Foxd3 (Forkhead box protein D3), Mus musculus [Q61060]

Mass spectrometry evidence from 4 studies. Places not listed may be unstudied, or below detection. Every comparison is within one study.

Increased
• epiblast-like cells differentiated for 48 h from mouse J1 embryonic stem cells vs naive mouse J1 embryonic stem cells cultured in 2i/LIF; epiblast-like cells (48 h differentiation) vs naive embryonic stem cells, both wild type: 2.6-fold (n=3)
• sciatic nerve of 4-week-old female mice; spared nerve injury vs sham surgery, 14 days after: 2.4-fold (n=5)
• sciatic nerve of 4-week-old male mice; spared nerve injury vs sham surgery, 14 days after: 2.1-fold (n=6)

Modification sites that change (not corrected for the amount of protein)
• T121 phosphorylation (Q61060): mouse embryonic stem cells (E14TG2a) differentiated towards epiblast-like cells; 72 h of epiblast-like cell induction vs untreated: 2.4-fold higher (n=4)
• T121 phosphorylation (UID58601): mouse IB10 embryonic stem cells; 1 Gy X-rays vs unirradiated, 0.5 h after irradiation: 1.7-fold higher (n=6)
• T121 phosphorylation (UID58601): mouse IB10 embryonic stem cells; 1 Gy X-rays vs unirradiated, 4 h after irradiation: 1.8-fold higher (n=6)